# Large ribosomal subunit protein uL11y (RPL12B) in Arabidopsis thaliana

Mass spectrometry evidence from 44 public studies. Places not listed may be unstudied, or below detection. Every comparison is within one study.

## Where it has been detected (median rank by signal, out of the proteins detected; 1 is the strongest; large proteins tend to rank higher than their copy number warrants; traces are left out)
- embryo	rank 17 of 1900 (1 study)
- seed	rank 100 of 4600 (2 studies, 53 to 160)
- cell suspension culture	rank 130 of 4800 (1 study)
- seedling (Arabidopsis thaliana with Actinacidiphila bryophytorum)	rank 100 of 2400 (1 study)
- root	rank 190 of 7600 (3 studies, 100 to 670)
- cultured cells	rank 140 of 3500 (3 studies, 61 to 1600)
- seedling (Arabidopsis thaliana with Actinacidiphila cocklensis)	rank 120 of 2400 (1 study)
- seedling	rank 180 of 3500 (10 studies, middle half 86 to 570)
- dry seed	rank 170 of 2800 (1 study)
- rosette	rank 190 of 2500 (3 studies, 86 to 420)
- whole plant	rank 290 of 4800 (4 studies, 150 to 1800)
- shoot	rank 430 of 4400 (3 studies, 200 to 800)
- leaf	rank 310 of 2100 (11 studies, middle half 180 to 390)
- leaf trichomes	rank 280 of 940 (1 study)
- leaf epidermis (Arabidopsis thaliana with Fusarium graminearum)	rank 1300 of 3600 (1 study)
- leaf epidermis	rank 1300 of 3700 (1 study)

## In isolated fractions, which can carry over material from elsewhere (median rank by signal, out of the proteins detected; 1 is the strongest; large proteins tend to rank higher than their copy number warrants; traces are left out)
- leaf, membranes	rank 78 of 2600 (1 study)
- leaf, thylakoid membranes	rank 110 of 2000 (1 study)
- cell suspension culture, soluble fraction	rank 240 of 6000 (1 study)
- chloroplasts	rank 380 of 3700 (1 study)
- cultured cells, clathrin-coated vesicles	rank 540 of 3400 (1 study)

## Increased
- Arabidopsis thaliana suspension cell cultures | phosphate vs phosphate-starved | 1.7× (n=4)
- Arabidopsis thaliana suspension cell cultures | phosphite vs phosphate-starved | 1.5× (n=4)
- seeds of Arabidopsis thaliana Col-0 | 26 h vs 6 h after imbibition | 1.7× (n=3)